**Mbnl2, Muscleblind-like protein 2 in Mus musculus**

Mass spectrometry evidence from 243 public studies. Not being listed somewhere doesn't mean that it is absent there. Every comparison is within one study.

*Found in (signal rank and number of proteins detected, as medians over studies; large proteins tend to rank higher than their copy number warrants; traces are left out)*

* bone marrow inflammatory monocytes  rank 650 of 6700 (1 study)
* Paneth cells (Mus musculus with Salmonella enterica)  rank 640 of 4600 (1 study)
* AML12 cells  rank 600 of 3700 (1 study)
* Paneth cells  rank 670 of 4600 (1 study)
* muscle stem cells  rank 910 of 6900 (1 study)
* ovary  rank 950 of 6900 (2 studies, 640 to 1300)
* calvarial osteoblasts  rank 810 of 4800 (1 study)
* type II pneumocytes  rank 520 of 1600 (1 study)
* C2C12 cells  rank 1100 of 7200 (1 study)
* IMG microglial cells  rank 1200 of 7700 (2 studies, 1000 to 1300)
* Th2 cells  rank 1200 of 7100 (1 study)
* stomach  rank 1300 of 8000 (2 studies, 1000 to 1600)
* spinal cord stem cell cultures  rank 1300 of 7700 (1 study)
* cultured microglia  rank 1300 of 7000 (1 study)
* GT1-7 cells  rank 1100 of 3700 (1 study)
* lung  rank 1500 of 6300 (7 studies, 770 to 3200)
* visceral adipose tissue  rank 1500 of 6300 (2 studies, 1300 to 1700)
* pancreatic islets  rank 1500 of 5900 (5 studies, 870 to 1700)
* lung fibroblasts  rank 1700 of 7100 (1 study)
* bEnd.3 cells  rank 1500 of 5300 (2 studies, 790 to 2300)
* pancreatic cancer organoids  rank 1500 of 5100 (1 study)
* hepatoma cells  rank 2000 of 8600 (1 study)
* pancreatic epithelial cells  rank 1600 of 5400 (1 study)
* kidney tubules  rank 1800 of 6600 (1 study)
* skin fibroblasts  rank 1600 of 5400 (1 study)
* BV-2 cells  rank 1800 of 6200 (3 studies, 1600 to 2600)
* Neuro-2a cells  rank 1900 of 7200 (2 studies, 1400 to 2500)
* kidney medullary cells  rank 1500 of 4200 (1 study)
* colon (Mus musculus with Citrobacter rodentium)  rank 1600 of 4700 (1 study)
* brown adipose tissue  rank 1800 of 6100 (3 studies, 1700 to 3800)
* reprogrammed hepatocytes  rank 1500 of 3800 (1 study)
* embryonic fibroblasts  rank 1900 of 6400 (15 studies, middle half 1100 to 3600)
* subcutaneous adipose tissue  rank 1900 of 6200 (2 studies, 1600 to 2300)
* MIN6 cells  rank 2300 of 8300 (1 study)
* intestinal epithelial cells  rank 2100 of 7300 (1 study)
* glomeruli  rank 2500 of 9700 (1 study)
* sublingual gland  rank 1600 of 3900 (1 study)
* colon  rank 1600 of 3900 (3 studies, 990 to 5800)
* hippocampal neurons  rank 2300 of 8000 (1 study)
* spleen  rank 2300 of 7500 (3 studies, 1000 to 3900)
* pericytes  rank 1900 of 5000 (1 study)
* liver endothelial cells  rank 1700 of 4100 (1 study)
* iKras PDAC cells  rank 2000 of 5100 (1 study)
* LM3 cells  rank 2100 of 5800 (1 study)
* hepatocytes  rank 2300 of 7100 (2 studies, 1500 to 3100)
* cerebellum  rank 2200 of 6300 (6 studies, 1400 to 3500)
* fibroblasts  rank 2200 of 6400 (2 studies, 2200 to 2300)
* lung adenocarcinoma cells  rank 2100 of 5500 (1 study)
* B16-F10 cells  rank 2400 of 7400 (1 study)
* MPC3 cells  rank 1400 of 2500 (1 study)
* submandibular gland  rank 1800 of 3900 (1 study)
* astrocytes  rank 2400 of 6800 (2 studies, 2100 to 2700)
* immortalized bone marrow-derived macrophages  rank 1700 of 3500 (3 studies, 1100 to 2200)
* spinal cord macrophages  rank 2700 of 8400 (1 study)
* kidney  rank 2500 of 7000 (8 studies, middle half 1900 to 2900)
* cortical neurons  rank 2800 of 8600 (1 study)
* gastric epithelial cells  rank 2000 of 4400 (1 study)
* cerebral cortex  rank 2500 of 6700 (6 studies, 1600 to 4000)
* tenocytes  rank 2500 of 6200 (1 study)
* spinal cord neural stem cells  rank 2300 of 5400 (1 study)
* intestine  rank 2800 of 7600 (3 studies, 980 to 4700)
* kidney glomerulus  rank 3000 of 8800 (1 study)
* liver  rank 2500 of 6100 (18 studies, middle half 1800 to 3000)
* neural retina  rank 2600 of 6200 (2 studies, 2000 to 3100)
* pancreas  rank 2900 of 7400 (2 studies, 2200 to 3500)
* striatum  rank 2600 of 6100 (6 studies, 2100 to 4100)
* quadriceps muscle  rank 2100 of 4000 (1 study)
* CD8+ T cells  rank 2900 of 7100 (5 studies, 990 to 4700)
* heart left ventricle  rank 1800 of 2900 (1 study)
* prefrontal cortex  rank 2700 of 6400 (1 study)
* left ventricle  rank 2500 of 5100 (2 studies, 2200 to 2900)
* dentate gyrus  rank 2400 of 4700 (1 study)
* Hepa 1-6 cells  rank 3100 of 7800 (1 study)
* glomerulus  rank 3100 of 7400 (2 studies, 980 to 5200)
* NIH-3T3 cells  rank 2800 of 6200 (4 studies, 1400 to 4300)
* mIMCD-3 cells  rank 2600 of 5100 (2 studies, 2500 to 2600)
* hippocampus  rank 2700 of 5600 (18 studies, middle half 2400 to 3500)
* retina  rank 2500 of 4600 (8 studies, middle half 1600 to 2800)
* small cell lung cancer cells  rank 2800 of 5700 (1 study)
* peritoneal macrophages  rank 3000 of 6800 (1 study)
* microglia  rank 3100 of 7000 (5 studies, 430 to 5200)
* proximal colon  rank 2900 of 5900 (1 study)
* epididymal white adipose tissue  rank 2800 of 5500 (2 studies, 2100 to 3400)
* natural killer cells  rank 2600 of 4600 (1 study)
* ileum  rank 3000 of 6100 (1 study)
* hypothalamus  rank 3000 of 6200 (4 studies, 1900 to 4100)
* embryonic stem cells  rank 3200 of 7000 (2 studies, 1800 to 4700)
* distal colon  rank 3000 of 6000 (1 study)
* testis  rank 3600 of 7800 (2 studies, 3100 to 4000)
* brain  rank 3300 of 6700 (16 studies, middle half 2700 to 3600)
* CGR8 cells  rank 3200 of 6000 (1 study)
* cortex  rank 3100 of 5400 (2 studies, 2600 to 3600)
* right ventricle  rank 3000 of 5100 (1 study)
* forebrain  rank 3600 of 7600 (1 study)
* cardiomyocytes  rank 3100 of 5500 (1 study)
* dorsal root ganglion  rank 4200 of 8800 (2 studies, 4100 to 4200)
* lung tumor  rank 3100 of 5000 (2 studies, 2600 to 3700)
* right atrium  rank 3300 of 5500 (2 studies, 3200 to 3400)
* left atrium  rank 3300 of 5300 (2 studies, 3200 to 3300)
* MEF cells  rank 3200 of 5100 (1 study)
* podocytes  rank 3900 of 7400 (1 study)
* hippocampal graft (Homo sapiens with Mus musculus)  rank 4000 of 7600 (1 study)
* colon epithelial cells  rank 3700 of 6200 (2 studies, 3100 to 4300)
* bone marrow-derived macrophages  rank 3800 of 6300 (5 studies, 1100 to 5500)
* embryo head  rank 4300 of 7400 (1 study)
* gonadal white adipocytes  rank 4400 of 7600 (1 study)
* spinal cord  rank 4300 of 6900 (1 study)
* primary neurons  rank 5000 of 9200 (1 study)
* bone marrow  rank 4200 of 6200 (1 study)
* thymus  rank 4800 of 8000 (1 study)
* large intestine  rank 5000 of 7300 (1 study)

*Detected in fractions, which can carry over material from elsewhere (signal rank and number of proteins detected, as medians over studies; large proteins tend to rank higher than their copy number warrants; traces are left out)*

* RAW264.7 cells, phagosomes  rank 80 of 2800 (1 study)
* mesothelial cells, membranes  rank 560 of 6000 (1 study)
* small intestinal epithelial cells, cytosol  rank 600 of 4900 (1 study)
* bone marrow, membranes  rank 800 of 8500 (1 study)
* small intestinal epithelial cells, membranes  rank 780 of 6400 (1 study)
* iKras PDAC cells, RNA-bound proteins (OOPS interface)  rank 510 of 2200 (1 study)
* C2C12 cells, nucleus  rank 850 of 5800 (1 study)
* brain, nucleus  rank 660 of 3100 (1 study)
* liver, nucleus  rank 650 of 2800 (1 study)
* C2C12 cells, cytoplasm  rank 1000 of 6900 (1 study)
* mesothelial cells, cytosol  rank 820 of 4200 (1 study)
* brain, pericentric heterochromatin  rank 680 of 2800 (1 study)
* embryonic stem cells, chromatin  rank 1800 of 7900 (1 study)
* kidney, nuclear extract  rank 2000 of 7200 (1 study)
* striatum, synaptosomes  rank 2200 of 7800 (1 study)
* cerebral cortex, cytosol  rank 2400 of 8200 (1 study)

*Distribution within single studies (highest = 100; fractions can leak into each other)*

* microglia 100, cultured microglia 22, BV-2 cells 10
* dorsal root ganglion 100, dorsal spinal cord 9
* hippocampus 100, frontal cortex 88, olfactory bulb 83, cerebellum 52, down to tectum 29

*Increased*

* LPS and IL-4 (24 h) vs naive, in CD19+ B cells sorted from lymph nodes of adult C57BL/6 mice: 2× (n=3)
* TLR9 ligand added vs none, in wild-type B cells stimulated with anti-IgM and anti-CD40, in splenic CD23+ B cells from mice, purified and stimulated in vitro: 2.1× (n=4)
* TLR9 ligand added vs none, in Rock1 knockout B cells stimulated with anti-IgM and anti-CD40, in splenic CD23+ B cells from mice, purified and stimulated in vitro: 2.3× (n=4)
* FOXO inhibitor vs none, both under mTOR inhibitor for 5 days, in single pre-implantation mouse embryos: 1.5× (n=4)
* 4 weeks vs 1 week of age, in brain of C57BL/6J mice: 3× (n=9)
* FOXK1 overexpression vs empty vector, both activated with CD3/CD28 for 48 h, in primary CD4+ T cells from mice transduced with a Foxk1 vector vs primary CD4+ T cells from mice transduced with an empty vector: 1.5× (n=4)
* Clpp knockout vs control, both with non-targeting siRNA, in immortalized mouse embryonic fibroblasts: quantified only in CLPP KO (n=3)
* Clpp knockout plus Lonp1 knockdown vs control, in immortalized mouse embryonic fibroblasts: quantified only in CLPP KO + LONP1 KD (n=3)
* Lsd1 knockout vs wild type, in mouse CCE embryonic stem cells: 1.4× (n=4)
* LPS (24 h) vs untreated, in MARCKS knockout cells, in immortalized mouse macrophages with CRISPR MARCKS knockout: 7.7× (n=3)
* Neisseria OMVs (50 µg/mL, 24 h) vs PBS, in mouse macrophages in culture: 1.5× (n=3)
* osmotic stress (sucrose 450 mosm/L, 24 h) vs control medium, both mock transfected, in mouse embryonic fibroblast (MEF) cells: 1.7× (n=5)
* valinomycin with oleic acid vs valinomycin alone, in mouse NIH-3T3 fibroblasts: quantified only in Valinomycin + oleic acid (n=3)
* Pkp2 conditional knockout vs control, in right ventricle of mice: 1.5× (n=5)
* smooth muscle-specific LRP1 knockout vs wild type, in superior mesenteric artery of 14-week-old mice: 1.9× (n=4)
* hypoxia vs normoxia, wild type, in murine T cells: 1.6× (n=4)

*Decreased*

* rapamycin vs no rapamycin, both with anti-IgM + anti-CD40 + IL-4, in primary B cells from mouse lymph nodes, activated in culture: quantified only in IgM+CD40+IL-4 (n=3)
* wild-type C. rodentium-attached cells (6 dpi) vs uninfected, in EpCAM+ colonic epithelial cells sorted from distal colon of C57BL/6 mice: 2× (n=3)
* CRM12 C. rodentium-attached cells (6 dpi) vs uninfected, in EpCAM+ colonic epithelial cells sorted from distal colon of C57BL/6 mice: 1.8× (n=3)
* wild-type LSD1 rescue vs Lsd1 knockout, in mouse CCE embryonic stem cells: 1.4× (n=4)
* catalytic-mutant LSD1 (A540E/K662A) rescue vs Lsd1 knockout, in mouse CCE embryonic stem cells: 1.4× (n=4)

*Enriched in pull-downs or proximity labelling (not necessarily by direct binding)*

* UV cross-linked vs non-cross-linked, wild type, in RNA-bound peptides from brain cells of 12-week-old wild-type and R6/2 Huntington's disease model mice: quantified only in WT UV (n=5)
* UV cross-linked vs non-cross-linked, R6/2 model, in RNA-bound peptides from brain cells of 12-week-old wild-type and R6/2 Huntington's disease model mice: quantified only in HD UV (n=5)
* anti-GR pull-down vs IgG pull-down, in wild-type cells, in anti-GR ChIP pull-downs from mouse embryonic fibroblasts: quantified only in wild-type GR (n=3)
* HDAC6 pull-down in wild-type vs HDAC6 knockout cells, both treated with cytochalasin D, in anti-HDAC6 pull-downs from mouse fibroblast cells: 4× (n=3)
* Biotin-pd7SK pull-down vs scrambled Biotin-scr control, in streptavidin pull-downs with biotinylated RNA oligonucleotides from lysate of mouse NSC-34 cells: 36× (n=3)
* EED pull-down from wild-type vs Eed knockout cells, in anti-EED pull-downs from mouse trophoblast stem cells: 3.3× (n=3)

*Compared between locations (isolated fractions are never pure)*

* dorsal spinal cord vs dorsal root ganglia, in Mus musculus: 7.9× lower (n=6)
* kidney vs liver, ZT4, in Mus musculus nuclear extract: 1.9× higher (n=3)